Title: Tmem132e – Transmembrane protein 132E, Mus musculus

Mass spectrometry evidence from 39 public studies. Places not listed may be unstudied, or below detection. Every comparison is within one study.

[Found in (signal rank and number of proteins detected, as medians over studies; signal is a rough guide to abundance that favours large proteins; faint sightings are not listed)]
cerebrospinal fluid [rank 590 of 1900 (4 studies, 180 to 1100)]
dentate gyrus [rank 2200 of 4700 (1 study)]
liver endothelial cells [rank 2000 of 4100 (1 study)]
liver sinusoidal endothelial cells [rank 3300 of 6500 (1 study)]
cultured hippocampal neurons [rank 2800 of 4400 (1 study)]
thalamus [rank 4200 of 8800 (1 study)]
hippocampus [rank 3900 of 7100 (6 studies, 1700 to 4700)]
blood myeloid cells [rank 3700 of 6000 (1 study)]
cerebral cortex [rank 4400 of 8600 (1 study)]
hypothalamus [rank 4100 of 7100 (3 studies, 3200 to 4900)]
brain [rank 4600 of 7500 (9 studies, middle half 4100 to 5000)]
cortex [rank 4400 of 6700 (1 study)]
spinal cord [rank 4800 of 6900 (1 study)]
hippocampal neurons [rank 5000 of 7300 (2 studies, 4600 to 5400)]
cortical neurons [rank 5400 of 8600 (1 study)]
liver [rank 6600 of 11000 (1 study)]
dorsal root ganglion [rank 6100 of 8800 (2 studies, 5500 to 6800)]
kidney [rank 7400 of 11000 (1 study)]

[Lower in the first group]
4 weeks vs 1 week of age [brain of C57BL/6J mice]: 1.5-fold (n=9)
hepatocyte Tsc1 knockout with RagA GTP vs wild type [livers of adult female mice after 24 h fasting]: 1.3-fold (n=4)
IL-4 vs untreated [cultured primary mouse mast cells]: 1.9-fold (n=4)
IgE and IL-33 vs untreated [cultured primary mouse mast cells]: 3.2-fold (n=4)
IL-4 and IL-33 vs untreated [cultured primary mouse mast cells]: 3.1-fold (n=4)
IgE, IL-4 and IL-33 vs untreated [cultured primary mouse mast cells]: 2.2-fold (n=4)

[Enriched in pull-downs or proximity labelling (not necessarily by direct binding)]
light irradiation (50 mA) vs no light [biotin-labeled proteins enriched from mouse cerebellum after in vivo photo-proximity labeling with GRID2 nanobody Nb381-DBF and labeling reagent 3 (Hyd-PEG4-dBt)]: quantified only in light 50 mA (n=2)

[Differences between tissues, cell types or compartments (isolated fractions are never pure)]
kidney vs brain [Mus musculus]: 2.5-fold lower (n=2)
liver vs brain [Mus musculus]: 1.7-fold lower (n=2)